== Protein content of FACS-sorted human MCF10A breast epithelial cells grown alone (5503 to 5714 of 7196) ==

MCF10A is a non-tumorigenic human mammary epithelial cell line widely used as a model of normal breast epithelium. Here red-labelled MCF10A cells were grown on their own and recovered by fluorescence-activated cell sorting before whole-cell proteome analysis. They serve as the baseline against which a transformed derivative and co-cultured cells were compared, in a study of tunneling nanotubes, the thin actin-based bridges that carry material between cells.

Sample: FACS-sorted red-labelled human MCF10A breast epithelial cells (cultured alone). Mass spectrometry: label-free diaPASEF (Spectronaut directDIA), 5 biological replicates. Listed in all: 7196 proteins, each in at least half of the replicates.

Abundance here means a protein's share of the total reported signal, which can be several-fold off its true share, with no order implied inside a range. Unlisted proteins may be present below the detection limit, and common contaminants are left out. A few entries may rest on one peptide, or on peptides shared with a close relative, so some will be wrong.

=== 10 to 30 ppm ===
ACAD10 Acyl-CoA dehydrogenase family member 10
ARL15 ADP-ribosylation factor-like protein 15
E2F4 Transcription factor E2F4
GABPB1 GA-binding protein subunit beta-1
MAN1A2 Mannosyl-oligosaccharide 1,2-alpha-mannosidase IB
MAN2C1 Alpha-mannosidase 2C1
MEFV Pyrin
MTPN Myotrophin
MYOM2 Myomesin-2
NMRAL1 NmrA-like family domain-containing protein 1
PARP16 Protein mono-ADP-ribosyltransferase PARP16
PMS1 PMS1 protein homolog 1
SLC12A9 Solute carrier family 12 member 9
SLC39A14 Metal cation symporter ZIP14
SORL1 Sortilin-related receptor
STRADA STE20-related kinase adapter protein alpha
TCF20 Transcription factor 20
TEP1 Telomerase protein component 1
ZHX1 Zinc fingers and homeoboxes protein 1
ZNF654 Zinc finger protein 654

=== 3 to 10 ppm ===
ADAT3 Probable inactive tRNA-specific adenosine deaminase-like protein 3
ADGRG1 Adhesion G-protein coupled receptor G1
AFG1L AFG1-like ATPase
ALS2 Alsin
ANKRD50 Ankyrin repeat domain-containing protein 50
AP1AR AP-1 complex-associated regulatory protein
ARHGEF10 Rho guanine nucleotide exchange factor 10
ARHGEF4 Rho guanine nucleotide exchange factor 4
ARL14EP ARL14 effector protein
ARL4D ADP-ribosylation factor-like protein 4D
ATAD2 ATPase family AAA domain-containing protein 2
ATG13 Autophagy-related protein 13
ATXN1L Ataxin-1-like
BIRC2 Baculoviral IAP repeat-containing protein 2
BLTP2 Bridge-like lipid transfer protein family member 2
BNIP2 BCL2/adenovirus E1B 19 kDa protein-interacting protein 2
BOLA3 BolA-like protein 3
BORCS6 BLOC-1-related complex subunit 6
BRD7 Bromodomain-containing protein 7
BSDC1 BSD domain-containing protein 1
BTBD2 BTB/POZ domain-containing protein 2
C3orf38 Uncharacterized protein C3orf38
C8orf82 UPF0598 protein C8orf82
CACTIN Splicing factor Cactin
CARD19 Caspase recruitment domain-containing protein 19
CCDC85C Coiled-coil domain-containing protein 85C
CCDC97 Coiled-coil domain-containing protein 97
CDK12 Cyclin-dependent kinase 12
CIT Citron Rho-interacting kinase
CLEC16A Protein CLEC16A
CMSS1 Protein CMSS1
CMTR2 Cap-specific mRNA (nucleoside-2'-O-)-methyltransferase 2
CNPY4 Protein canopy homolog 4
COA5 Cytochrome c oxidase assembly factor 5
COX5A Cytochrome c oxidase subunit 5A, mitochondrial
CPEB4 Cytoplasmic polyadenylation element-binding protein 4
CTBS Di-N-acetylchitobiase
CTU2 Cytoplasmic tRNA 2-thiolation protein 2
CUEDC2 CUE domain-containing protein 2
CYFIP2 Cytoplasmic FMR1-interacting protein 2
CYP4B1 Cytochrome P450 4B1
DEF6 Differentially expressed in FDCP 6 homolog
DGKE Diacylglycerol kinase epsilon
DMD Dystrophin
DNAJC5 DnaJ homolog subfamily C member 5
DSCC1 Sister chromatid cohesion protein DCC1
DXO Decapping and exoribonuclease protein
EAF1 ELL-associated factor 1
EFR3A Protein EFR3 homolog A
ELP5 Elongator complex protein 5
ERCC1 DNA excision repair protein ERCC-1
ERCC6 Chimeric ERCC6-PGBD3 protein
FADD FAS-associated death domain protein
FAM3A Protein FAM3A
FBXL20 F-box/LRR-repeat protein 20
FGFBP1 Fibroblast growth factor-binding protein 1
FHOD3 FH1/FH2 domain-containing protein 3
FLI1 Friend leukemia integration 1 transcription factor
FNBP1 Formin-binding protein 1
GCC1 GRIP and coiled-coil domain-containing protein 1
GGA2 ADP-ribosylation factor-binding protein GGA2
GIGYF1 GRB10-interacting GYF protein 1
GNG5 Guanine nucleotide-binding protein G(I)/G(S)/G(O) subunit gamma-5
GOLGA1 Golgin subfamily A member 1
GSKIP GSK3B-interacting protein
HPS3 BLOC-2 complex member HPS3
ICMT Protein-S-isoprenylcysteine O-methyltransferase
IFNGR1 Interferon gamma receptor 1
INAVA Innate immunity activator protein
INO80E INO80 complex subunit E
IQSEC2 IQ motif and SEC7 domain-containing protein 2
ITPR1 Inositol 1,4,5-trisphosphate-gated calcium channel ITPR1
ITPRIP Inositol 1,4,5-trisphosphate receptor-interacting protein
JMJD4 2-oxoglutarate and iron-dependent oxygenase JMJD4
KATNB1 Katanin p80 WD40 repeat-containing subunit B1
KCTD5 BTB/POZ domain-containing protein KCTD5
KIDINS220 Kinase D-interacting substrate of 220 kDa
KMT2C Histone-lysine N-methyltransferase 2C
LIMCH1 LIM and calponin homology domains-containing protein 1
LMBR1 Limb region 1 protein homolog
LRRC1 Leucine-rich repeat-containing protein 1
LRRC8D Volume-regulated anion channel subunit LRRC8D
LYPD3 Ly6/PLAUR domain-containing protein 3
MAML1 Mastermind-like protein 1
MAP3K2 Mitogen-activated protein kinase kinase kinase 2
MAPK8 Mitogen-activated protein kinase 8
MARVELD1 MARVEL domain-containing protein 1
MCM3AP Germinal-center associated nuclear protein
MED8 Mediator of RNA polymerase II transcription subunit 8
MEN1 Menin
MGMT Methylated-DNA--protein-cysteine methyltransferase
Mgu Uroporphyrinogen-III synthase
MLYCD Malonyl-CoA decarboxylase, mitochondrial
MPP7 MAGUK p55 subfamily member 7
MPV17 Mitochondrial inner membrane protein Mpv17
MTFMT Methionyl-tRNA formyltransferase, mitochondrial
MYEF2 Myelin expression factor 2
NAA80 N-alpha-acetyltransferase 80
NCS1 Neuronal calcium sensor 1
NDC80 Kinetochore protein NDC80 homolog
NEK1 Serine/threonine-protein kinase Nek1
NEMP1 Nuclear envelope integral membrane protein 1
NKIRAS2 NF-kappa-B inhibitor-interacting Ras-like protein 2
NPAT Protein NPAT
NSD2 Histone-lysine N-methyltransferase NSD2
NSD3 Histone-lysine N-methyltransferase NSD3
NSUN6 tRNA (cytosine(72)-C(5))-methyltransferase NSUN6
NTAQ1 Protein N-terminal glutamine amidohydrolase
NUDT12 NAD-capped RNA hydrolase NUDT12
NUDT8 Mitochondrial coenzyme A diphosphatase NUDT8
NUP42 Nucleoporin NUP42
NUSAP1 Nucleolar and spindle-associated protein 1
PARP2 Poly [ADP-ribose] polymerase 2
PDLIM2 PDZ and LIM domain protein 2
PEX10 Peroxisome biogenesis factor 10
PEX19 Peroxisomal biogenesis factor 19
PHAF1 Phagosome assembly factor 1
PHC3 Polyhomeotic-like protein 3
PHKG2 Phosphorylase b kinase gamma catalytic chain, liver/testis isoform
PKD2 Polycystin-2
PLEKHF2 Pleckstrin homology domain-containing family F member 2
PLK1 Serine/threonine-protein kinase PLK1
PODN Podocan
POLD2 DNA polymerase delta subunit 2
POLR3D DNA-directed RNA polymerase III subunit RPC4
POMK Protein O-mannose kinase
PRKAB2 5'-AMP-activated protein kinase subunit beta-2
PRKAR1B cAMP-dependent protein kinase type I-beta regulatory subunit
PSENEN Gamma-secretase subunit PEN-2
PTAR1 Protein prenyltransferase alpha subunit repeat-containing protein 1
PTEN Phosphatidylinositol 3,4,5-trisphosphate 3-phosphatase and dual-specificity protein phosphatase PTEN
RAET1L/RAET1G/ULBP2 UL16-binding protein 6
RALGAPA1 Ral GTPase-activating protein subunit alpha-1
RBMX2 RNA-binding motif protein, X-linked 2
RDH10 Retinol dehydrogenase 10
RHBDF2 Inactive rhomboid protein 2
RNPC3 RNA-binding region-containing protein 3
RPAP2 Putative RNA polymerase II subunit B1 CTD phosphatase RPAP2
RPP25L Ribonuclease P protein subunit p25-like protein
RRP36 Ribosomal RNA processing protein 36 homolog
RUFY2 RUN and FYVE domain-containing protein 2
SAMD9 Sterile alpha motif domain-containing protein 9
SCAP Sterol regulatory element-binding protein cleavage-activating protein
SDHD Succinate dehydrogenase [ubiquinone] cytochrome b small subunit, mitochondrial
SENP1 Sentrin-specific protease 1
SERINC3 Serine incorporator 3
SETX Probable helicase senataxin
SHROOM1 Protein Shroom1
SIX4 Homeobox protein SIX4
SLC2A9 Solute carrier family 2, facilitated glucose transporter member 9
SLC38A7 Sodium-coupled neutral amino acid transporter 7
SLC4A2 Anion exchange protein 2
SMAP Small acidic protein
SMPDL3B Acid sphingomyelinase-like phosphodiesterase 3b
SNX14 Sorting nexin-14
SPAG5 Sperm-associated antigen 5
SPIRE1 Protein spire homolog 1
STIM2 Stromal interaction molecule 2
TARBP2 RISC-loading complex subunit TARBP2
TBC1D8B TBC1 domain family member 8B
TDG G/T mismatch-specific thymine DNA glycosylase
TFDP1 Transcription factor Dp-1
TLK2 Serine/threonine-protein kinase tousled-like 2
TMEM120A Transmembrane protein 120A
TMEM131 Transmembrane protein 131
TMEM51 Transmembrane protein 51
TMEM9B Transmembrane protein 9B
TNFSF9 Tumor necrosis factor ligand superfamily member 9
TRMT61B tRNA (adenine(58)-N(1))-methyltransferase, mitochondrial
TRNAU1AP tRNA selenocysteine 1-associated protein 1
TRPS1 Zinc finger transcription factor Trps1
TSC22D4 TSC22 domain family protein 4
TSPAN6 Tetraspanin-6
TTK Dual specificity protein kinase TTK
TXNIP Thioredoxin-interacting protein
USF1 Upstream stimulatory factor 1
USP4 Ubiquitin carboxyl-terminal hydrolase 4
WDFY3 WD repeat and FYVE domain-containing protein 3
WDR24 GATOR2 complex protein WDR24
WDR45B WD repeat domain phosphoinositide-interacting protein 3
WDR47 WD repeat-containing protein 47
WDR91 WD repeat-containing protein 91
XIAP E3 ubiquitin-protein ligase XIAP
ZBTB11 Zinc finger and BTB domain-containing protein 11
ZBTB7B Zinc finger and BTB domain-containing protein 7B
ZCCHC3 Zinc finger CCHC domain-containing protein 3
ZDHHC17 Palmitoyltransferase ZDHHC17
ZNF143 Zinc finger protein 143
ZNF318 Zinc finger protein 318
ZNF768 Zinc finger protein 768
ZNFX1 NFX1-type zinc finger-containing protein 1
ZNHIT6 Box C/D snoRNA protein 1